Title: Caenorhabditis elegans Synaptonemal complex protein SYP-1 (syp-1)

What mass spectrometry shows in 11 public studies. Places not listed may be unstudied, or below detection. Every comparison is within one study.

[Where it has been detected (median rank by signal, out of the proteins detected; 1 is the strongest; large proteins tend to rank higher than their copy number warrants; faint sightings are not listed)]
• gonad | rank 1000 of 2500 (1 study)
• whole organism | rank 2300 of 4800 (4 studies, 1800 to 3400)
• whole animal | rank 2400 of 4700 (2 studies, 2100 to 2600)
• young adult | rank 2800 of 4900 (1 study)

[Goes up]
• adult day 10 vs adult day 5, in single whole adult Caenorhabditis elegans worms: quantified only in Day 10 (n=10)
• lin-52(n771) mutant vs wild type, both mock-treated, in whole L1 larvae of Caenorhabditis elegans: 20x (n=5)
• lin-52(n771) mutant vs wild type, both UV-B irradiated (60 mJ/cm2, 6 h), in whole L1 larvae of Caenorhabditis elegans: 29x (n=5)

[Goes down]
• UV-B (60 mJ/cm2, 6 h) vs mock treatment, in whole L1 larvae of Caenorhabditis elegans lin-52(n771) mutants: 1.8x (n=5)
• adult day 12 vs adult day 2, both control RNAi, in whole adult Caenorhabditis elegans worms fed E. coli HT115: 1.9x (n=5)